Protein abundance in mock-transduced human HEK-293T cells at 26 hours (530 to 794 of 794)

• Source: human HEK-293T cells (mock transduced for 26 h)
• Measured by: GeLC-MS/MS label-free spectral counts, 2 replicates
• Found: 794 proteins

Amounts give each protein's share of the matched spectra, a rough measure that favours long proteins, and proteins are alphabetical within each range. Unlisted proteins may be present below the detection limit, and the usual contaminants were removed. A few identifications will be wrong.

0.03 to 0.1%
gene	name
CBR1	Carbonyl reductase [NADPH] 1
CCAR1	Cell division cycle and apoptosis regulator protein 1
CLPTM1	Putative lipid scramblase CLPTM1
CSTF3	Cleavage stimulation factor subunit 3
DCTPP1	dCTP pyrophosphatase 1
DDX54	ATP-dependent RNA helicase DDX54
DDX56	Probable ATP-dependent RNA helicase DDX56
DSG2	Desmoglein-2
DSTN	Destrin
GIGYF2	GRB10-interacting GYF protein 2
H2BC17	Histone H2B type 1-O
HARS1	Histidine--tRNA ligase, cytoplasmic
HPRT1	Hypoxanthine-guanine phosphoribosyltransferase
LAP3	Cytosol aminopeptidase
MAT2A	S-adenosylmethionine synthase isoform type-2
MDC1	Mediator of DNA damage checkpoint protein 1
NSFL1C	NSFL1 cofactor p47
POLR2A	DNA-directed RNA polymerase II subunit RPB1
PSMA5	Proteasome subunit alpha type-5
RBM3	RNA-binding protein 3
SNRPD3	Small nuclear ribonucleoprotein Sm D3
TBCB	Tubulin-folding cofactor B
TRAP1	Heat shock protein 75 kDa, mitochondrial
UBE2V2	Ubiquitin-conjugating enzyme E2 variant 2
UCHL1	Ubiquitin carboxyl-terminal hydrolase isozyme L1
UPF1	Regulator of nonsense transcripts 1
VAPB	Vesicle-associated membrane protein-associated protein B/C
VPS35	Vacuolar protein sorting-associated protein 35
ZYX	Zyxin

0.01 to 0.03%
gene	name
AARS2	Alanine--tRNA ligase, mitochondrial
ABCF1	ATP-binding cassette sub-family F member 1
ACACA	Acetyl-CoA carboxylase 1
ACP1	Low molecular weight phosphotyrosine protein phosphatase
ACTC1	Actin, alpha cardiac muscle 1
ADAMTS3	A disintegrin and metalloproteinase with thrombospondin motifs 3
ADSS2	Adenylosuccinate synthetase isozyme 2
ALKBH5	RNA demethylase ALKBH5
ANKRD17	Ankyrin repeat domain-containing protein 17
AP3D1	AP-3 complex subunit delta-1
APEH	Acylamino-acid-releasing enzyme
API5	Apoptosis inhibitor 5
ARHGDIA	Rho GDP-dissociation inhibitor 1
ATP5PD	ATP synthase peripheral stalk subunit d, mitochondrial
ATP6V1A	V-type proton ATPase catalytic subunit A
ATP6V1B2	V-type proton ATPase subunit B, brain isoform
ATP6V1E1	V-type proton ATPase subunit E 1
ATP6V1G1	V-type proton ATPase subunit G 1
BCAP31	B-cell receptor-associated protein 31
BCAS2	Pre-mRNA-splicing factor SPF27
BSG	Basigin
BYSL	Bystin
CD2BP2	CD2 antigen cytoplasmic tail-binding protein 2
CDC42	Cell division control protein 42 homolog
CDC5L	Cell division cycle 5-like protein
CIRBP	Cold-inducible RNA-binding protein
CKMT1A	Creatine kinase U-type, mitochondrial
CNBP	CCHC-type zinc finger nucleic acid binding protein
CNOT9	CCR4-NOT transcription complex subunit 9
CNPY2	Protein canopy homolog 2
CNTRL	Centriolin
COPG1	Coatomer subunit gamma-1
COX5B	Cytochrome c oxidase subunit 5B, mitochondrial
CPS1	Carbamoyl-phosphate synthase [ammonia], mitochondrial
CS	Citrate synthase, mitochondrial
CTNNB1	Catenin beta-1
CYCS	Cytochrome c
DCTN2	Dynactin subunit 2
DDX1	ATP-dependent RNA helicase DDX1
DDX19A	ATP-dependent RNA helicase DDX19A
DDX20	Probable ATP-dependent RNA helicase DDX20
DENR	Density-regulated protein
DKC1	H/ACA ribonucleoprotein complex subunit DKC1
DNAJA1	DnaJ homolog subfamily A member 1
DPYSL2	Dihydropyrimidinase-related protein 2
DYNC1I2	Cytoplasmic dynein 1 intermediate chain 2
ECHS1	Enoyl-CoA hydratase, mitochondrial
EFTUD2	116 kDa U5 small nuclear ribonucleoprotein component
EIF3D	Eukaryotic translation initiation factor 3 subunit D
EIF3G	Eukaryotic translation initiation factor 3 subunit G
EIF3I	Eukaryotic translation initiation factor 3 subunit I
EIF4G2	Eukaryotic translation initiation factor 4 gamma 2
EIF6	Eukaryotic translation initiation factor 6
EPB41L2	Band 4.1-like protein 2
EPB41L3	Band 4.1-like protein 3
ETFA	Electron transfer flavoprotein subunit alpha, mitochondrial
EWSR1	RNA-binding protein EWS
FABP5	Fatty acid-binding protein 5
FBL	rRNA 2'-O-methyltransferase fibrillarin
FLNC	Filamin-C
GADD45GIP1	Large ribosomal subunit protein mL64
GDI1	Rab GDP dissociation inhibitor alpha
GFM1	Elongation factor G, mitochondrial
GMPS	GMP synthase [glutamine-hydrolyzing]
GNB1	Guanine nucleotide-binding protein G(I)/G(S)/G(T) subunit beta-1
GNL1	Guanine nucleotide-binding protein-like 1
GOT1	Aspartate aminotransferase, cytoplasmic
GPT2	Alanine aminotransferase 2
GRHPR	Glyoxylate reductase/hydroxypyruvate reductase
GRIPAP1	GRIP1-associated protein 1
GRPEL1	GrpE protein homolog 1, mitochondrial
GSTP1	Glutathione S-transferase P
HADHA	Trifunctional enzyme subunit alpha, mitochondrial
HADHB	Trifunctional enzyme subunit beta, mitochondrial
HAX1	HCLS1-associated protein X-1
HDDC3	Guanosine-3',5'-bis(diphosphate) 3'-pyrophosphohydrolase MESH1
HEATR3	HEAT repeat-containing protein 3
HINT1	Adenosine 5'-monophosphoramidase HINT1
HSPE1	10 kDa heat shock protein, mitochondrial
IDH3A	Isocitrate dehydrogenase [NAD] subunit alpha, mitochondrial
IGF2BP3	Insulin-like growth factor 2 mRNA-binding protein 3
IK	Protein Red
IPO7	Importin-7
ISYNA1	Inositol-3-phosphate synthase 1
ITPA	Inosine triphosphate pyrophosphatase
KRT8	Keratin, type II cytoskeletal 8
LIN7C	Protein lin-7 homolog C
LMNB2	Lamin-B2
LRPPRC	Leucine-rich PPR motif-containing protein, mitochondrial
LTA4H	Leukotriene A-4 hydrolase
MACF1	Microtubule-actin cross-linking factor 1, isoforms 1/2/3/4/5
MCM5	DNA replication licensing factor MCM5
METAP2	Methionine aminopeptidase 2
MPST	3-mercaptopyruvate sulfurtransferase
MRI1	Methylthioribose-1-phosphate isomerase
MTHFD1L	Monofunctional C1-tetrahydrofolate synthase, mitochondrial
MYCBP2	E3 ubiquitin-protein ligase MYCBP2
NACA	Nascent polypeptide-associated complex subunit alpha, muscle-specific form
NCAPH	Condensin complex subunit 2
NDUFS1	NADH-ubiquinone oxidoreductase 75 kDa subunit, mitochondrial
NDUFS3	NADH dehydrogenase [ubiquinone] iron-sulfur protein 3, mitochondrial
NKRF	NF-kappa-B-repressing factor
NOP53	Ribosome biogenesis protein NOP53
NOP56	Nucleolar protein 56
NPEPPS	Puromycin-sensitive aminopeptidase
NSF	Vesicle-fusing ATPase
NUP35	Nucleoporin NUP35
NUP93	Nuclear pore complex protein Nup93
OAT	Ornithine aminotransferase, mitochondrial
PABPC4	Polyadenylate-binding protein 4
PAFAH1B3	Platelet-activating factor acetylhydrolase IB subunit alpha1
PCMT1	Protein-L-isoaspartate(D-aspartate) O-methyltransferase
PES1	Pescadillo homolog
PGD	6-phosphogluconate dehydrogenase, decarboxylating
PGP	Glycerol-3-phosphate phosphatase
PHF5A	PHD finger-like domain-containing protein 5A
PIN1	Peptidyl-prolyl cis-trans isomerase NIMA-interacting 1
PITPNB	Phosphatidylinositol transfer protein beta isoform
PITRM1	Presequence protease, mitochondrial
PLIN3	Perilipin-3
PMPCA	Mitochondrial-processing peptidase subunit alpha
PMPCB	Mitochondrial-processing peptidase subunit beta
PNN	Pinin
PNPT1	Polyribonucleotide nucleotidyltransferase 1, mitochondrial
POLR1A	DNA-directed RNA polymerase I subunit RPA1
POP1	Ribonucleases P/MRP protein subunit POP1
PPIB	Peptidyl-prolyl cis-trans isomerase B
PPP2CA	Serine/threonine-protein phosphatase 2A catalytic subunit alpha isoform
PPP5C	Serine/threonine-protein phosphatase 5
PRDX2	Peroxiredoxin-2
PRDX5	Peroxiredoxin-5, mitochondrial
PRRC2A	Protein PRRC2A
PSMA6	Proteasome subunit alpha type-6
PSMA7	Proteasome subunit alpha type-7
PSMB6	Proteasome subunit beta type-6
PSMB7	Proteasome subunit beta type-7
PSMC1	26S proteasome regulatory subunit 4
PSMC5	26S proteasome regulatory subunit 8
PUF60	Poly(U)-binding-splicing factor PUF60
PYCR2	Pyrroline-5-carboxylate reductase 2
QARS1	Glutamine--tRNA ligase
QRICH1	Transcriptional regulator QRICH1
RANBP2	E3 SUMO-protein ligase RanBP2
RCC1	Regulator of chromosome condensation
RPL13A	Large ribosomal subunit protein uL13
RPL18A	Large ribosomal subunit protein eL20
RPL22	Large ribosomal subunit protein eL22
RPL30	Large ribosomal subunit protein eL30
RPLP2	Large ribosomal subunit protein P2
RPRD1A	Regulation of nuclear pre-mRNA domain-containing protein 1A
RPRD1B	Regulation of nuclear pre-mRNA domain-containing protein 1B
RPS13	Small ribosomal subunit protein uS15
RPS23	Small ribosomal subunit protein uS12
RPS29	Small ribosomal subunit protein uS14
RRP12	RRP12-like protein
SARS1	Serine--tRNA ligase, cytoplasmic
SART1	U4/U6.U5 tri-snRNP-associated protein 1
SDHA	Succinate dehydrogenase [ubiquinone] flavoprotein subunit, mitochondrial
SEC23A	Protein transport protein Sec23A
SEC23IP	SEC23-interacting protein
SEPTIN2	Septin-2
SEPTIN7	Septin-7
SF3A2	Splicing factor 3A subunit 2
SLC25A6	ADP/ATP translocase 3
SLC3A2	Amino acid transporter heavy chain SLC3A2
SMARCA4	SWI/SNF-related matrix-associated actin-dependent regulator of chromatin subfamily A member 4
SMARCA5	SWI/SNF-related matrix-associated actin-dependent regulator of chromatin subfamily A member 5
SNRPB/SNRPN	Small nuclear ribonucleoprotein-associated proteins B and B'
SNRPD2	Small nuclear ribonucleoprotein Sm D2
SNX5	Sorting nexin-5
SON	Protein SON
SPTBN2	Spectrin beta chain, non-erythrocytic 2
SRM	Spermidine synthase
SRRT	Serrate RNA effector molecule homolog
SRSF7	Serine/arginine-rich splicing factor 7
STAU1	Double-stranded RNA-binding protein Staufen homolog 1
STUB1	E3 ubiquitin-protein ligase CHIP
SYMPK	Symplekin
TAF15	TATA-binding protein-associated factor 2N
TCEA1	Transcription elongation factor A protein 1
TCERG1	Transcription elongation regulator 1
TIMM50	Mitochondrial import inner membrane translocase subunit TIM50
TOMM70	Mitochondrial import receptor subunit TOM70
TOP2A	DNA topoisomerase 2-alpha
TSR1	Pre-rRNA-processing protein TSR1 homolog
TUBB4A	Tubulin beta-4A chain
U2SURP	U2 snRNP-associated SURP motif-containing protein
UBE2N	Ubiquitin-conjugating enzyme E2 N
UBE2V1	Ubiquitin-conjugating enzyme E2 variant 1
UCHL3	Ubiquitin carboxyl-terminal hydrolase isozyme L3
UNC45A	Protein unc-45 homolog A
UQCRC2	Cytochrome b-c1 complex subunit 2, mitochondrial
USO1	General vesicular transport factor p115
UTP14A	U3 small nucleolar RNA-associated protein 14 homolog A
VBP1	Prefoldin subunit 3
WDR77	Methylosome protein WDR77
YLPM1	YLP motif-containing protein 1
ZC3H14	Zinc finger CCCH domain-containing protein 14
ZCCHC8	Zinc finger CCHC domain-containing protein 8
ZNRD2	Protein ZNRD2
ZPR1	Zinc finger protein ZPR1

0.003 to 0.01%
gene_name	name
ADSL	Adenylosuccinate lyase
ARPC3	Actin-related protein 2/3 complex subunit 3
CCDC144A	Coiled-coil domain-containing protein 144A
CLPX	ATP-dependent clpX-like chaperone, mitochondrial
COPS8	COP9 signalosome complex subunit 8
CTNND1	Catenin delta-1
DDX42	ATP-dependent RNA helicase DDX42
DPP3	Dipeptidyl peptidase 3
DPYSL3	Dihydropyrimidinase-related protein 3
DRG1	Developmentally-regulated GTP-binding protein 1
EIF2S3	Eukaryotic translation initiation factor 2 subunit 3
EIF3E	Eukaryotic translation initiation factor 3 subunit E
ERO1A	ERO1-like protein alpha
ETF1	Eukaryotic peptide chain release factor subunit 1
GLUD1	Glutamate dehydrogenase 1, mitochondrial
GOT2	Aspartate aminotransferase, mitochondrial
HNRNPH3	Heterogeneous nuclear ribonucleoprotein H3
LRP1	Prolow-density lipoprotein receptor-related protein 1
MRPS23	Small ribosomal subunit protein mS23
NDC1	Nucleoporin NDC1
NHP2	H/ACA ribonucleoprotein complex subunit 2
NUP155	Nuclear pore complex protein Nup155
NUP98	Nuclear pore complex protein Nup98-Nup96
PPP1CA	Serine/threonine-protein phosphatase PP1-alpha catalytic subunit
PSAT1	Phosphoserine aminotransferase
PSMA3	Proteasome subunit alpha type-3
PSMD11	26S proteasome non-ATPase regulatory subunit 11
RAC1	Ras-related C3 botulinum toxin substrate 1
RACK1	Small ribosomal subunit protein RACK1
SCRIB	Protein scribble homolog
SEC31A	Protein transport protein Sec31A
SUPT6H	Transcription elongation factor SPT6
TRMT112	Multifunctional methyltransferase subunit TRM112-like protein
TXNL1	Thioredoxin-like protein 1
UBTF	Nucleolar transcription factor 1